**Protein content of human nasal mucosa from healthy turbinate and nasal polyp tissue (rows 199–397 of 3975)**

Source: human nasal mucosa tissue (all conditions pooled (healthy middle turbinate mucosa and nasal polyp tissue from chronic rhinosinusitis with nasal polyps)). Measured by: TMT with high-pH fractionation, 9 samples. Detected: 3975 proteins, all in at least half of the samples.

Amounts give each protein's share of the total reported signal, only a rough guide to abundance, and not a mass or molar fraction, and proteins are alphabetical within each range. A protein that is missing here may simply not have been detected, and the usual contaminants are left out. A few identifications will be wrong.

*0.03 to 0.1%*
{"Gene name": "AARS1", "Protein": "Alanine--tRNA ligase, cytoplasmic"}
{"Gene name": "ACADVL", "Protein": "Very long-chain specific acyl-CoA dehydrogenase, mitochondrial"}
{"Gene name": "ACLY", "Protein": "ATP-citrate synthase"}
{"Gene name": "ACO1", "Protein": "Cytoplasmic aconitate hydratase"}
{"Gene name": "ACO2", "Protein": "Aconitate hydratase, mitochondrial"}
{"Gene name": "ACTR3", "Protein": "Actin-related protein 3"}
{"Gene name": "ADH5", "Protein": "Alcohol dehydrogenase class-3"}
{"Gene name": "AEBP1", "Protein": "Adipocyte enhancer-binding protein 1"}
{"Gene name": "AKAP12", "Protein": "A-kinase anchor protein 12"}
{"Gene name": "AKR1A1", "Protein": "Aldo-keto reductase family 1 member A1"}
{"Gene name": "ALDH3A1", "Protein": "Aldehyde dehydrogenase, dimeric NADP-preferring"}
{"Gene name": "ALDH7A1", "Protein": "Alpha-aminoadipic semialdehyde dehydrogenase"}
{"Gene name": "ALDH9A1", "Protein": "4-trimethylaminobutyraldehyde dehydrogenase"}
{"Gene name": "ANK3", "Protein": "Ankyrin-3"}
{"Gene name": "ANPEP", "Protein": "Aminopeptidase N"}
{"Gene name": "ANXA11", "Protein": "Annexin A11"}
{"Gene name": "AP3B1", "Protein": "AP-3 complex subunit beta-1"}
{"Gene name": "APOA4", "Protein": "Apolipoprotein A-IV"}
{"Gene name": "ARPC2", "Protein": "Actin-related protein 2/3 complex subunit 2"}
{"Gene name": "ASPN", "Protein": "Asporin"}
{"Gene name": "ATIC", "Protein": "Bifunctional purine biosynthesis protein ATIC"}
{"Gene name": "ATP5F1B", "Protein": "ATP synthase F(1) complex subunit beta, mitochondrial"}
{"Gene name": "ATP5PO", "Protein": "ATP synthase peripheral stalk subunit OSCP, mitochondrial"}
{"Gene name": "AZGP1", "Protein": "Zinc-alpha-2-glycoprotein"}
{"Gene name": "BCAM", "Protein": "Basal cell adhesion molecule"}
{"Gene name": "BCAP31", "Protein": "B-cell receptor-associated protein 31"}
{"Gene name": "BGN", "Protein": "Biglycan"}
{"Gene name": "BZW1", "Protein": "eIF5-mimic protein 2"}
{"Gene name": "C4BPA", "Protein": "C4b-binding protein alpha chain"}
{"Gene name": "C5", "Protein": "Complement C5"}
{"Gene name": "CAP1", "Protein": "Adenylyl cyclase-associated protein 1"}
{"Gene name": "CAPN1", "Protein": "Calpain-1 catalytic subunit"}
{"Gene name": "CAPN2", "Protein": "Calpain-2 catalytic subunit"}
{"Gene name": "CAT", "Protein": "Catalase"}
{"Gene name": "CCT2", "Protein": "T-complex protein 1 subunit beta"}
{"Gene name": "CCT3", "Protein": "T-complex protein 1 subunit gamma"}
{"Gene name": "CCT4", "Protein": "T-complex protein 1 subunit delta"}
{"Gene name": "CCT6A", "Protein": "T-complex protein 1 subunit zeta"}
{"Gene name": "CCT7", "Protein": "T-complex protein 1 subunit eta"}
{"Gene name": "CCT8", "Protein": "T-complex protein 1 subunit theta"}
{"Gene name": "CKAP5", "Protein": "Cytoskeleton-associated protein 5"}
{"Gene name": "CNOT1", "Protein": "CCR4-NOT transcription complex subunit 1"}
{"Gene name": "COL18A1", "Protein": "Collagen alpha-1(XVIII) chain"}
{"Gene name": "COL3A1", "Protein": "Collagen alpha-1(III) chain"}
{"Gene name": "COL6A6", "Protein": "Collagen alpha-6(VI) chain"}
{"Gene name": "COPB2", "Protein": "Coatomer subunit beta'"}
{"Gene name": "CORO1A", "Protein": "Coronin-1A"}
{"Gene name": "CPA3", "Protein": "Mast cell carboxypeptidase A"}
{"Gene name": "CS", "Protein": "Citrate synthase, mitochondrial"}
{"Gene name": "CTNNB1", "Protein": "Catenin beta-1"}
{"Gene name": "CTSD", "Protein": "Cathepsin D"}
{"Gene name": "CYFIP1", "Protein": "Cytoplasmic FMR1-interacting protein 1"}
{"Gene name": "DARS1", "Protein": "Aspartate--tRNA ligase, cytoplasmic"}
{"Gene name": "DDB1", "Protein": "DNA damage-binding protein 1"}
{"Gene name": "DEFA3", "Protein": "Neutrophil defensin 3"}
{"Gene name": "DHX15", "Protein": "ATP-dependent RNA helicase DHX15"}
{"Gene name": "DHX9", "Protein": "ATP-dependent RNA helicase A"}
{"Gene name": "DOCK2", "Protein": "Dedicator of cytokinesis protein 2"}
{"Gene name": "DPP3", "Protein": "Dipeptidyl peptidase 3"}
{"Gene name": "EEF1G", "Protein": "Elongation factor 1-gamma"}
{"Gene name": "EHD2", "Protein": "EH domain-containing protein 2"}
{"Gene name": "EHD4", "Protein": "EH domain-containing protein 4"}
{"Gene name": "EIF4A2", "Protein": "Eukaryotic initiation factor 4A-II"}
{"Gene name": "EPB41L2", "Protein": "Band 4.1-like protein 2"}
{"Gene name": "EPB41L3", "Protein": "Band 4.1-like protein 3"}
{"Gene name": "ERLIN2", "Protein": "Erlin-2"}
{"Gene name": "F13A1", "Protein": "Coagulation factor XIII A chain"}
{"Gene name": "F2", "Protein": "Prothrombin"}
{"Gene name": "FASN", "Protein": "Fatty acid synthase"}
{"Gene name": "FBLN1", "Protein": "Fibulin-1"}
{"Gene name": "FH", "Protein": "Fumarate hydratase, mitochondrial"}
{"Gene name": "GANAB", "Protein": "Neutral alpha-glucosidase AB"}
{"Gene name": "GFPT1", "Protein": "Glutamine--fructose-6-phosphate aminotransferase [isomerizing] 1"}
{"Gene name": "GLUD1", "Protein": "Glutamate dehydrogenase 1, mitochondrial"}
{"Gene name": "GNB4", "Protein": "Guanine nucleotide-binding protein subunit beta-4"}
{"Gene name": "GOLGB1", "Protein": "Golgin subfamily B member 1"}
{"Gene name": "GOT2", "Protein": "Aspartate aminotransferase, mitochondrial"}
{"Gene name": "GPI", "Protein": "Glucose-6-phosphate isomerase"}
{"Gene name": "GSTO1", "Protein": "Glutathione S-transferase omega-1"}
{"Gene name": "GSTP1", "Protein": "Glutathione S-transferase P"}
{"Gene name": "HADHB", "Protein": "Trifunctional enzyme subunit beta, mitochondrial"}
{"Gene name": "HARS1", "Protein": "Histidine--tRNA ligase, cytoplasmic"}
{"Gene name": "HNRNPA3", "Protein": "Heterogeneous nuclear ribonucleoprotein A3"}
{"Gene name": "HNRNPC", "Protein": "Heterogeneous nuclear ribonucleoproteins C1/C2"}
{"Gene name": "HNRNPK", "Protein": "Heterogeneous nuclear ribonucleoprotein K"}
{"Gene name": "HP1BP3", "Protein": "Heterochromatin protein 1-binding protein 3"}
{"Gene name": "HPX", "Protein": "Hemopexin"}
{"Gene name": "HSP90AB1", "Protein": "Heat shock protein HSP 90-beta"}
{"Gene name": "HSPB1", "Protein": "Heat shock protein beta-1"}
{"Gene name": "HSPE1", "Protein": "10 kDa heat shock protein, mitochondrial"}
{"Gene name": "HUWE1", "Protein": "E3 ubiquitin-protein ligase HUWE1"}
{"Gene name": "HYOU1", "Protein": "Hypoxia up-regulated protein 1"}
{"Gene name": "IFI16", "Protein": "Gamma-interferon-inducible protein 16"}
{"Gene name": "IGHM", "Protein": "Immunoglobulin heavy constant mu"}
{"Gene name": "ILF3", "Protein": "Interleukin enhancer-binding factor 3"}
{"Gene name": "ILK", "Protein": "Scaffold protein ILK"}
{"Gene name": "ITGB2", "Protein": "Integrin beta-2"}
{"Gene name": "ITGB4", "Protein": "Integrin beta-4"}
{"Gene name": "ITIH1", "Protein": "Inter-alpha-trypsin inhibitor heavy chain H1"}
{"Gene name": "ITIH2", "Protein": "Inter-alpha-trypsin inhibitor heavy chain H2"}
{"Gene name": "ITPR1", "Protein": "Inositol 1,4,5-trisphosphate-gated calcium channel ITPR1"}
{"Gene name": "KANK2", "Protein": "KN motif and ankyrin repeat domain-containing protein 2"}
{"Gene name": "KARS1", "Protein": "Lysine--tRNA ligase"}
{"Gene name": "KHSRP", "Protein": "Far upstream element-binding protein 2"}
{"Gene name": "KPNB1", "Protein": "Importin subunit beta-1"}
{"Gene name": "LAMA3", "Protein": "Laminin subunit alpha-3"}
{"Gene name": "LARS1", "Protein": "Leucine--tRNA ligase, cytoplasmic"}
{"Gene name": "LDHB", "Protein": "L-lactate dehydrogenase B chain"}
{"Gene name": "MACF1", "Protein": "Microtubule-actin cross-linking factor 1, isoforms 1/2/3/4/5"}
{"Gene name": "MACROH2A1", "Protein": "Core histone macro-H2A.1"}
{"Gene name": "MAOA", "Protein": "Amine oxidase [flavin-containing] A"}
{"Gene name": "MAP1B", "Protein": "Microtubule-associated protein 1B"}
{"Gene name": "MDH1", "Protein": "Malate dehydrogenase, cytoplasmic"}
{"Gene name": "MVP", "Protein": "Major vault protein"}
{"Gene name": "MYH14", "Protein": "Myosin-14"}
{"Gene name": "MYL6", "Protein": "Myosin light polypeptide 6"}
{"Gene name": "MYLK", "Protein": "Myosin light chain kinase, smooth muscle"}
{"Gene name": "MYO1D", "Protein": "Unconventional myosin-Id"}
{"Gene name": "NES", "Protein": "Nestin"}
{"Gene name": "NPEPPS", "Protein": "Puromycin-sensitive aminopeptidase"}
{"Gene name": "NPM1", "Protein": "Nucleophosmin"}
{"Gene name": "OGN", "Protein": "Mimecan"}
{"Gene name": "OLFML3", "Protein": "Olfactomedin-like protein 3"}
{"Gene name": "OPA1", "Protein": "Dynamin-like GTPase OPA1, mitochondrial"}
{"Gene name": "P0DOX8", "Protein": "Immunoglobulin lambda-1 light chain"}
{"Gene name": "PABPC1", "Protein": "Polyadenylate-binding protein 1"}
{"Gene name": "PALLD", "Protein": "Palladin"}
{"Gene name": "PARK7", "Protein": "Parkinson disease protein 7"}
{"Gene name": "PCBP1", "Protein": "Poly(rC)-binding protein 1"}
{"Gene name": "PDCD4", "Protein": "Programmed cell death protein 4"}
{"Gene name": "PDHA1", "Protein": "Pyruvate dehydrogenase E1 component subunit alpha, somatic form, mitochondrial"}
{"Gene name": "PDIA6", "Protein": "Protein disulfide-isomerase A6"}
{"Gene name": "PDS5B", "Protein": "Sister chromatid cohesion protein PDS5 homolog B"}
{"Gene name": "PEBP1", "Protein": "Phosphatidylethanolamine-binding protein 1"}
{"Gene name": "PFN1", "Protein": "Profilin-1"}
{"Gene name": "PHB1", "Protein": "Prohibitin 1"}
{"Gene name": "PHB2", "Protein": "Prohibitin-2"}
{"Gene name": "PIGR", "Protein": "Polymeric immunoglobulin receptor"}
{"Gene name": "PLG", "Protein": "Plasminogen"}
{"Gene name": "PLIN3", "Protein": "Perilipin-3"}
{"Gene name": "PML", "Protein": "Protein PML"}
{"Gene name": "PPP2R1A", "Protein": "Serine/threonine-protein phosphatase 2A 65 kDa regulatory subunit A alpha isoform"}
{"Gene name": "PRDX2", "Protein": "Peroxiredoxin-2"}
{"Gene name": "PRPF8", "Protein": "Pre-mRNA-processing-splicing factor 8"}
{"Gene name": "PSAP", "Protein": "Prosaposin"}
{"Gene name": "PSMC2", "Protein": "26S proteasome regulatory subunit 7"}
{"Gene name": "PSMD1", "Protein": "26S proteasome non-ATPase regulatory subunit 1"}
{"Gene name": "PSMD2", "Protein": "26S proteasome non-ATPase regulatory subunit 2"}
{"Gene name": "PTPRC", "Protein": "Receptor-type tyrosine-protein phosphatase C"}
{"Gene name": "QARS1", "Protein": "Glutamine--tRNA ligase"}
{"Gene name": "RAB11B", "Protein": "Ras-related protein Rab-11B"}
{"Gene name": "RACK1", "Protein": "Small ribosomal subunit protein RACK1"}
{"Gene name": "RAD50", "Protein": "DNA repair protein RAD50"}
{"Gene name": "RARS1", "Protein": "Arginine--tRNA ligase, cytoplasmic"}
{"Gene name": "RBMX", "Protein": "RNA-binding motif protein, X chromosome"}
{"Gene name": "RO60", "Protein": "RNA-binding protein RO60"}
{"Gene name": "ROCK2", "Protein": "Rho-associated protein kinase 2"}
{"Gene name": "RPL23A", "Protein": "Large ribosomal subunit protein uL23"}
{"Gene name": "RPS19", "Protein": "Small ribosomal subunit protein eS19"}
{"Gene name": "RPS4X", "Protein": "Small ribosomal subunit protein eS4, X isoform"}
{"Gene name": "SAMHD1", "Protein": "Deoxynucleoside triphosphate triphosphohydrolase SAMHD1"}
{"Gene name": "SBDS", "Protein": "Ribosome maturation protein SBDS"}
{"Gene name": "SEC31A", "Protein": "Protein transport protein Sec31A"}
{"Gene name": "SELENBP1", "Protein": "Methanethiol oxidase"}
{"Gene name": "SEPTIN6", "Protein": "Septin-6"}
{"Gene name": "SEPTIN9", "Protein": "Septin-9"}
{"Gene name": "SERPINA3", "Protein": "Alpha-1-antichymotrypsin"}
{"Gene name": "SERPINB1", "Protein": "Leukocyte elastase inhibitor"}
{"Gene name": "SF3B1", "Protein": "Splicing factor 3B subunit 1"}
{"Gene name": "SF3B2", "Protein": "Splicing factor 3B subunit 2"}
{"Gene name": "SLC25A12", "Protein": "Electrogenic aspartate/glutamate antiporter SLC25A12, mitochondrial"}
{"Gene name": "SLC25A5", "Protein": "ADP/ATP translocase 2"}
{"Gene name": "SMC3", "Protein": "Structural maintenance of chromosomes protein 3"}
{"Gene name": "SNRNP200", "Protein": "U5 small nuclear ribonucleoprotein 200 kDa helicase"}
{"Gene name": "SOD2", "Protein": "Superoxide dismutase [Mn], mitochondrial"}
{"Gene name": "SORBS2", "Protein": "Sorbin and SH3 domain-containing protein 2"}
{"Gene name": "SRSF1", "Protein": "Serine/arginine-rich splicing factor 1"}
{"Gene name": "SSB", "Protein": "Lupus La protein"}
{"Gene name": "SUCLG2", "Protein": "Succinate--CoA ligase [GDP-forming] subunit beta, mitochondrial"}
{"Gene name": "SYNPO2", "Protein": "Synaptopodin-2"}
{"Gene name": "TAF15", "Protein": "TATA-binding protein-associated factor 2N"}
{"Gene name": "TAGLN2", "Protein": "Transgelin-2"}
{"Gene name": "TCP1", "Protein": "T-complex protein 1 subunit alpha"}
{"Gene name": "TGFBI", "Protein": "Transforming growth factor-beta-induced protein ig-h3"}
{"Gene name": "TMED2", "Protein": "Transmembrane emp24 domain-containing protein 2"}
{"Gene name": "TNS1", "Protein": "Tensin-1"}
{"Gene name": "TNXB", "Protein": "Tenascin-X"}
{"Gene name": "TOP2B", "Protein": "DNA topoisomerase 2-beta"}
{"Gene name": "TPM2", "Protein": "Tropomyosin beta chain"}
{"Gene name": "TPR", "Protein": "Nucleoprotein TPR"}
{"Gene name": "TUFM", "Protein": "Elongation factor Tu, mitochondrial"}
{"Gene name": "UGGT1", "Protein": "UDP-glucose:glycoprotein glucosyltransferase 1"}
{"Gene name": "USO1", "Protein": "General vesicular transport factor p115"}
{"Gene name": "USP5", "Protein": "Ubiquitin carboxyl-terminal hydrolase 5"}
{"Gene name": "WARS1", "Protein": "Tryptophan--tRNA ligase, cytoplasmic"}
{"Gene name": "WDR1", "Protein": "WD repeat-containing protein 1"}
{"Gene name": "XPO1", "Protein": "Exportin-1"}
{"Gene name": "YARS1", "Protein": "Tyrosine--tRNA ligase, cytoplasmic"}
{"Gene name": "YWHAZ", "Protein": "14-3-3 protein zeta/delta"}